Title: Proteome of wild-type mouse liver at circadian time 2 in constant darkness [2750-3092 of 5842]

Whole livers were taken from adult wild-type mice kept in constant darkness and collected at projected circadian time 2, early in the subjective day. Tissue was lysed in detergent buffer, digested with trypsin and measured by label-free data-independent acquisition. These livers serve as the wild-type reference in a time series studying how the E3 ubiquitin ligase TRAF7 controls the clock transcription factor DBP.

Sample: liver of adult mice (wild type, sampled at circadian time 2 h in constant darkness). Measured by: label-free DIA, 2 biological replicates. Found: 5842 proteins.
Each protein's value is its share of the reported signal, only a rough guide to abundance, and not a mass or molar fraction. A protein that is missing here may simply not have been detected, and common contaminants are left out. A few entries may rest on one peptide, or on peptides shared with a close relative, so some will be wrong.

gene	protein	abundance (ppm)
Col14a1	Collagen alpha-1(XIV) chain	17
Hsd17b7	3-keto-steroid reductase/17-beta-hydroxysteroid dehydrogenase 7	17
Ppme1	Protein phosphatase methylesterase 1	17
Tpcn1	Two pore calcium channel protein 1	17
S100a1	Protein S100-A1	17
Baiap2	BAR/IMD domain-containing adapter protein 2	17
Zw10	Centromere/kinetochore protein zw10 homolog	17
Septin10	Septin-10	17
Sae1	SUMO-activating enzyme subunit 1	17
Rragc	Ras-related GTP-binding protein C	17
Odr4	Protein odr-4 homolog	17
Mtpn	Myotrophin	17
Taok3	Serine/threonine-protein kinase TAO3	17
Eps15	Epidermal growth factor receptor substrate 15	17
Tlcd4	TLC domain-containing protein 4	17
Drap1	Dr1-associated corepressor	17
Shc1	SHC-transforming protein 1	17
Mrps18a	Large ribosomal subunit protein mL66	17
Uba7	Ubiquitin-like modifier-activating enzyme 7	17
Sorbs3	Vinexin	17
Cebpzos	Protein CEBPZOS	17
Thbs1	Thrombospondin-1	17
Dusp23	Dual specificity protein phosphatase 23	17
Eml4	Echinoderm microtubule-associated protein-like 4	17
Rras	Ras-related protein R-Ras	17
AI182371	Expressed sequence AI182371	17
Fhit	Bis(5'-adenosyl)-triphosphatase	17
Smu1	WD40 repeat-containing protein SMU1	17
Abcf2	ATP-binding cassette sub-family F member 2	17
Grsf1	G-rich sequence factor 1	17
Rbp1	Retinol-binding protein 1	17
Wdr11	WD repeat-containing protein 11	17
Mpdz	Multiple PDZ domain protein	17
Tbrg4	FAST kinase domain-containing protein 4	17
Elovl2	Very long chain fatty acid elongase 2	17
Phkb	Phosphorylase b kinase regulatory subunit beta	17
Lrrfip1	Leucine-rich repeat flightless-interacting protein 1	17
Vps45	Vacuolar protein sorting-associated protein 45	17
Fam3c	Protein FAM3C	17
Pnpla8	Calcium-independent phospholipase A2-gamma	17
Ctps1	CTP synthase 1	17
Cda	Cytidine deaminase	17
Mpv17	Mitochondrial inner membrane protein Mpv17	17
Snw1	SNW domain-containing protein 1	17
Usp7	Ubiquitin carboxyl-terminal hydrolase 7	17
Cyth1	Cytohesin-1	17
Lcmt1	Leucine carboxyl methyltransferase 1	17
Timm10b	Mitochondrial import inner membrane translocase subunit Tim10 B	17
Pld3	5'-3' exonuclease PLD3	17
Clptm1l	Lipid scramblase CLPTM1L	17
Usp24	Ubiquitin carboxyl-terminal hydrolase 24	17
Slco2b1	Solute carrier organic anion transporter family member 2B1	17
Tbc1d15	TBC1 domain family member 15	17
Abhd16a	Phosphatidylserine lipase ABHD16A	17
Pycr3	Pyrroline-5-carboxylate reductase 3	17
Igf2r	Cation-independent mannose-6-phosphate receptor	17
Tom1	Target of Myb1 membrane trafficking protein	17
Hmgn5	High mobility group nucleosome-binding domain-containing protein 5	17
Tango2	Transport and Golgi organization 2 homolog	17
Tfam	Transcription factor A, mitochondrial	17
Slco1a4	Solute carrier organic anion transporter family member 1A4	17
Sel1l	Protein sel-1 homolog 1	17
Cryzl1	Quinone oxidoreductase-like protein 1	17
Babam1	BRISC and BRCA1-A complex member 1	17
Dctn3	Dynactin subunit 3	17
Aars2	Alanine--tRNA ligase, mitochondrial	17
Eef1e1	Eukaryotic translation elongation factor 1 epsilon-1	17
Dab2	Disabled homolog 2	16
Ighm	Immunoglobulin heavy constant mu	16
G6pdx	Glucose-6-phosphate 1-dehydrogenase X	16
Banf1	Barrier-to-autointegration factor	16
Slc17a3		16
Rptor	Regulatory-associated protein of mTOR	16
Upp2	Uridine phosphorylase 2	16
Sdf2	Stromal cell-derived factor 2	16
Dhrs7l	Dehydrogenase/reductase 7 like 1	16
Eif4g3	Eukaryotic translation initiation factor 4 gamma 3	16
Mocs3	Adenylyltransferase and sulfurtransferase MOCS3	16
Washc3	WASH complex subunit 3	16
Lifr	Leukemia inhibitory factor receptor	16
Arfgef2	Brefeldin A-inhibited guanine nucleotide-exchange protein 2	16
Sirt2	NAD-dependent protein deacetylase sirtuin-2	16
Ubxn4	UBX domain-containing protein 4	16
Cox7a2l	Cytochrome c oxidase subunit 7A2-like, mitochondrial	16
Iqgap1	Ras GTPase-activating-like protein IQGAP1	16
Nt5c2	Cytosolic purine 5'-nucleotidase	16
Fam98c	Family with sequence similarity 98, member C	16
Smap2	Stromal membrane-associated protein 2	16
Dnajc30	DnaJ homolog subfamily C member 30, mitochondrial	16
Nadsyn1	Glutamine-dependent NAD(+) synthetase	16
Safb	Scaffold attachment factor B1	16
Chmp3	Charged multivesicular body protein 3	16
Lrpap1	Alpha-2-macroglobulin receptor-associated protein	16
Golph3	Golgi phosphoprotein 3	16
Arhgap1	Rho GTPase-activating protein 1	16
Epb41l5	Band 4.1-like protein 5	16
Oxr1	Oxidation resistance protein 1	16
Tex264	Testis-expressed protein 264 homolog	16
Itih3	Inter-alpha-trypsin inhibitor heavy chain H3	16
Egln1	Egl nine homolog 1	16
Cdv3	Protein CDV3	16
Sbf1	Myotubularin-related protein 5	16
Rcc1	Regulator of chromosome condensation	16
Unc45a	Protein unc-45 homolog A	16
Ndrg1	Protein NDRG1	16
Nup98	Nuclear pore complex protein Nup98-Nup96	16
Mrps14	Small ribosomal subunit protein uS14m	16
Pcmt1	Protein-L-isoaspartate(D-aspartate) O-methyltransferase	16
Fmo2	Dimethylaniline monooxygenase [N-oxide-forming] 2	16
Acot11	Acyl-coenzyme A thioesterase 11	16
B4galnt1	Beta-1,4 N-acetylgalactosaminyltransferase 1	16
Mrpl14	Large ribosomal subunit protein uL14m	16
Atxn2l	Ataxin-2-like protein	16
Ckap5	Cytoskeleton-associated protein 5	16
Dctn4	Dynactin subunit 4	16
Metap1d	Methionine aminopeptidase 1D, mitochondrial	16
Sf3a2	Splicing factor 3A subunit 2	16
Tm9sf1	Transmembrane 9 superfamily member 1	16
Nup210	Nuclear pore membrane glycoprotein 210	16
Aqp1	Aquaporin-1	16
Phka2	Phosphorylase b kinase regulatory subunit alpha, liver isoform	16
Map7	Ensconsin	16
Selenof	Selenoprotein F	16
P2rx4	P2X purinoceptor 4	16
Pi4k2a	Phosphatidylinositol 4-kinase type 2-alpha	16
Sod3	Extracellular superoxide dismutase [Cu-Zn]	16
Tars2	Threonine--tRNA ligase, mitochondrial	16
Aamdc	Mth938 domain-containing protein	16
Alg10b	Dol-P-Glc:Glc(2)Man(9)GlcNAc(2)-PP-Dol alpha-1,2-glucosyltransferase	16
Cars2	Probable cysteine--tRNA ligase, mitochondrial	16
Ppp4r1	Serine/threonine-protein phosphatase 4 regulatory subunit 1	16
Mipep	Mitochondrial intermediate peptidase	16
Pde3b	cGMP-inhibited 3',5'-cyclic phosphodiesterase 3B	16
Acbd3	Golgi resident protein GCP60	16
Lcat	Phosphatidylcholine-sterol acyltransferase	16
Sart3	Spliceosome associated factor 3, U4/U6 recycling protein	16
Thoc3	THO complex subunit 3	16
Stxbp2	Syntaxin-binding protein 2	16
Slc25a17	Peroxisomal membrane protein PMP34	16
Fhip2a	FHF complex subunit HOOK interacting protein 2A	16
Nup155	Nuclear pore complex protein Nup155	16
Metap2	Methionine aminopeptidase 2	16
Mrps18c	Small ribosomal subunit protein bS18m	16
Serpind1	Heparin cofactor 2	16
Pla2g6	85/88 kDa calcium-independent phospholipase A2	16
Rasip1	Ras-interacting protein 1	16
Pmvk	Phosphomevalonate kinase	16
Msrb2	Methionine-R-sulfoxide reductase B2, mitochondrial	16
Krt19	Keratin, type I cytoskeletal 19	15
Fscn1	Fascin	15
Ppm1g	Protein phosphatase 1G	15
Mrps24	Small ribosomal subunit protein uS3m	15
Slc31a1	High affinity copper uptake protein 1	15
Tm7sf3	Transmembrane 7 superfamily member 3	15
Wdr91	WD repeat-containing protein 91	15
Ccdc25	Coiled-coil domain-containing protein 25	15
Mtif2	Translation initiation factor IF-2, mitochondrial	15
C1ra	Complement C1r-A subcomponent	15
Nme3	Nucleoside diphosphate kinase 3	15
Strbp	Spermatid perinuclear RNA-binding protein	15
Nudt21	Cleavage and polyadenylation specificity factor subunit 5	15
Clmn	Calmin	15
Rabggtb	Geranylgeranyl transferase type-2 subunit beta	15
Ctss	Cathepsin S	15
Ap1s1	AP-1 complex subunit sigma-1A	15
Myh14	Myosin-14	15
Birc6	Dual E2 ubiquitin-conjugating enzyme/E3 ubiquitin-protein ligase BIRC6	15
Pex16	Peroxisomal membrane protein PEX16	15
Mtss1	Protein MTSS 1	15
Pnkp	Bifunctional polynucleotide phosphatase/kinase	15
Lnpk	Endoplasmic reticulum junction formation protein lunapark	15
Crat	Carnitine O-acetyltransferase	15
Thop1	Thimet oligopeptidase	15
Sigirr	Single Ig IL-1-related receptor	15
Tsfm	Elongation factor Ts, mitochondrial	15
Prox1	Prospero homeobox protein 1	15
Inpp1	Inositol polyphosphate 1-phosphatase	15
Slc35b1	Solute carrier family 35 member B1	15
Mtrex	Exosome RNA helicase MTR4	15
Exosc8	Exosome complex component RRP43	15
Pigk	GPI-anchor transamidase	15
Chchd1	Small ribosomal subunit protein mS37	15
Pelo	Protein pelota homolog	15
Bak1	Bcl-2 homologous antagonist/killer	15
Dtd1	D-aminoacyl-tRNA deacylase 1	15
Gosr2	Golgi SNAP receptor complex member 2	15
Npl	N-acetylneuraminate lyase	15
Gm6498	glyceraldehyde-3-phosphate dehydrogenase (phosphorylating)	15
Wasf2	Actin-binding protein WASF2	15
Q91Z58	Uncharacterized protein C6orf132 homolog	15
Tsg101	Tumor susceptibility gene 101 protein	15
Gadd45gip1	Large ribosomal subunit protein mL64	15
Mtus1	Microtubule-associated tumor suppressor 1 homolog	15
Ube3c	Ubiquitin-protein ligase E3C	15
Nup62	Nuclear pore glycoprotein p62	15
Reep3	Receptor expression-enhancing protein 3	15
Itm2b	Integral membrane protein 2B	15
Vps26c	Vacuolar protein sorting-associated protein 26C	15
Slc38a4	Sodium-coupled neutral amino acid transporter 4	15
Stx8	Syntaxin-8	15
Iigp1c	Interferon inducible GTPase 1C	15
Ptgr1	Prostaglandin reductase 1	15
Ptdss1	Phosphatidylserine synthase 1	15
Prcp	Lysosomal Pro-X carboxypeptidase	15
Arih1	E3 ubiquitin-protein ligase ARIH1	15
Nubpl	Iron-sulfur cluster transfer protein NUBPL	15
Tcf25	Ribosome quality control complex subunit TCF25	15
Gbf1	Golgi-specific brefeldin A-resistance guanine nucleotide exchange factor 1	15
Tmem120a	Transmembrane protein 120A	15
Pfkm	ATP-dependent 6-phosphofructokinase, muscle type	15
Skic3	Superkiller complex protein 3	15
Rprd1b	Regulation of nuclear pre-mRNA domain-containing protein 1B	15
Kank2	KN motif and ankyrin repeat domain-containing protein 2	15
Lrrc57	Leucine-rich repeat-containing protein 57	15
Cpsf1	Cleavage and polyadenylation specificity factor subunit 1	15
Pak2	Serine/threonine-protein kinase PAK 2	15
Wdr77	Methylosome protein WDR77	15
Uros	Uroporphyrinogen-III synthase	15
Nde1	Nuclear distribution protein nudE homolog 1	15
Cog5	Conserved oligomeric Golgi complex subunit 5	15
Trim14	Tripartite motif-containing protein 14	15
Rnf13	E3 ubiquitin-protein ligase RNF13	15
Fxr2	RNA-binding protein FXR2	15
Golga2	Golgin subfamily A member 2	15
Fdx2	Ferredoxin-2, mitochondrial	15
Rnase4	Ribonuclease 4	15
Prpf4	U4/U6 small nuclear ribonucleoprotein Prp4	15
Pithd1	PITH domain-containing protein 1	15
Zfpl1	Zinc finger protein-like 1	15
Nup50	Nuclear pore complex protein Nup50	15
Relch	RAB11-binding protein RELCH	15
Rapgef4	Rap guanine nucleotide exchange factor 4	15
Nmnat3	Nicotinamide/nicotinic acid mononucleotide adenylyltransferase 3	15
Nid1	Nidogen-1	14
Hip1r	Huntingtin-interacting protein 1-related protein	14
Stim2	Stromal interaction molecule 2	14
Sqstm1	Sequestosome-1	14
Fam83h	Protein FAM83H	14
Rad21	Double-strand-break repair protein rad21 homolog	14
Opa3	Optic atrophy 3 protein homolog	14
Nucks1	Nuclear ubiquitous casein and cyclin-dependent kinase substrate 1	14
Psen2	Presenilin-2	14
Vbp1	Prefoldin subunit 3	14
Fadd	FAS-associated death domain protein	14
Gnl1	Guanine nucleotide-binding protein-like 1	14
Pank4	4'-phosphopantetheine phosphatase	14
Micu1	Calcium uptake protein 1, mitochondrial	14
Mrpl23	Large ribosomal subunit protein uL23m	14
RtcA	RNA 3'-terminal phosphate cyclase	14
Isoc2b	Isochorismatase domain-containing protein 2B	14
Rac2	Ras-related C3 botulinum toxin substrate 2	14
Nudt16	U8 snoRNA-decapping enzyme	14
Smarca5	SWI/SNF-related matrix-associated actin-dependent regulator of chromatin subfamily A member 5	14
Prkaca	cAMP-dependent protein kinase catalytic subunit alpha	14
Pepd	Xaa-Pro dipeptidase	14
Brcc3	Lys-63-specific deubiquitinase BRCC36	14
Fip1l1	Pre-mRNA 3'-end-processing factor FIP1	14
Cog2	Conserved oligomeric Golgi complex subunit 2	14
Stxbp3	Syntaxin-binding protein 3	14
Nagk	N-acetyl-D-glucosamine kinase	14
Ermp1	Endoplasmic reticulum metallopeptidase 1	14
Itpr2	Inositol 1,4,5-trisphosphate-gated calcium channel ITPR2	14
Pex7	Peroxisomal targeting signal 2 receptor	14
Ndufaf1	Complex I intermediate-associated protein 30, mitochondrial	14
Stambp	STAM-binding protein	14
Grb2	Growth factor receptor-bound protein 2	14
Pcmtd1	Protein-L-isoaspartate O-methyltransferase domain-containing protein 1	14
Cr1l	Complement component receptor 1-like protein	14
Ppm1f	Protein phosphatase 1F	14
Adrm1	Proteasomal ubiquitin receptor ADRM1	14
Son	Protein SON	14
Trappc5	Trafficking protein particle complex subunit 5	14
Cd2ap	CD2-associated protein	14
Rnf25	E3 ubiquitin-protein ligase RNF25	14
Smc3	Structural maintenance of chromosomes protein 3	14
Trappc11	Trafficking protein particle complex subunit 11	14
Pik3ap1	Phosphoinositide 3-kinase adapter protein 1	14
Ktn1	Kinectin	14
Vps13a	Intermembrane lipid transfer protein VPS13A	14
Ddx47	Probable ATP-dependent RNA helicase DDX47	14
Ell	RNA polymerase II elongation factor ELL	14
Gak	Cyclin-G-associated kinase	14
Sumf2	Inactive C-alpha-formylglycine-generating enzyme 2	14
Tmem106b	Transmembrane protein 106B	14
Snx4	Sorting nexin-4	14
Mrpl49	Large ribosomal subunit protein mL49	14
Mgat2	Alpha-1,6-mannosyl-glycoprotein 2-beta-N-acetylglucosaminyltransferase	14
Gde1	Glycerophosphodiester phosphodiesterase 1	14
Slc12a7	Solute carrier family 12 member 7	14
Pgap1	GPI inositol-deacylase	14
Nop2	Nucleolar protein 1	14
Nipsnap2	Protein NipSnap homolog 2	14
Raet1a/Raet1b/Raet1c/…	Retinoic acid early-inducible protein 1-alpha	14
Ciapin1	Anamorsin	14
Tns2	Tensin-2	14
Ubl5	Ubiquitin-like protein 5	14
Tom1l1	TOM1-like protein 1	14
Prpf40a	Pre-mRNA-processing factor 40 homolog A	14
Sec24b	SEC24 homolog B, COPII coat complex component	14
Pitpna	Phosphatidylinositol transfer protein alpha isoform	14
Enpp3	Ectonucleotide pyrophosphatase/phosphodiesterase family member 3	14
Neu1	Sialidase-1	14
Trip12	E3 ubiquitin-protein ligase TRIP12	14
Znf326	DBIRD complex subunit ZNF326	14
Fbxo3	F-box only protein 3	14
Sars2	Serine--tRNA ligase, mitochondrial	14
Fam210a	Protein FAM210A	14
Ndrg3	Protein NDRG3	14
Pgghg	Protein-glucosylgalactosylhydroxylysine glucosidase	14
Ccdc124	Coiled-coil domain-containing protein 124	14
Tap2	Antigen peptide transporter 2	14
Rhog	Rho-related GTP-binding protein RhoG	14
Rab8a	Ras-related protein Rab-8A	14
Wrnip1	ATPase WRNIP1	14
Grb14	Growth factor receptor-bound protein 14	14
Chmp7	Charged multivesicular body protein 7	14
Fars2	Phenylalanine--tRNA ligase, mitochondrial	14
Cyp2c55	Cytochrome P450 2C55	14
Cd163	Scavenger receptor cysteine-rich type 1 protein M130	14
Tmem160	Transmembrane protein 160	14
Mrps17	Small ribosomal subunit protein uS17m	14
Dhx29	ATP-dependent RNA helicase DHX29	14
Edc4	Enhancer of mRNA-decapping protein 4	14
Oxnad1	Oxidoreductase NAD-binding domain-containing protein 1	14
Tram1	Translocating chain-associated membrane protein 1	14
Epdr1	Mammalian ependymin-related protein 1	14
Dpm1	Dolichol-phosphate mannosyltransferase subunit 1	14
Tnxb	Tenascin XB	14
Sigmar1	Sigma non-opioid intracellular receptor 1	14
Mtfr1	Mitochondrial fission regulator 1	14
Gcc1	GRIP and coiled-coil domain-containing protein 1	14
Ttc39b	Tetratricopeptide repeat protein 39B	14
Tpd52	Tumor protein D52	14
Hk3	Hexokinase-3	14
Rpl29	Large ribosomal subunit protein eL29	14
Myocd	Myocardin	14
Hcfc1	Host cell factor 1	14
Q9D7E4	UPF0449 protein C19orf25 homolog	14
Gtpbp1	GTP-binding protein 1	14
Ciao1	Probable cytosolic iron-sulfur protein assembly protein CIAO1	14
Bcl2l1	Bcl-2-like protein 1	14
Cd302	CD302 antigen	14
Nrbp2	Nuclear receptor-binding protein 2	13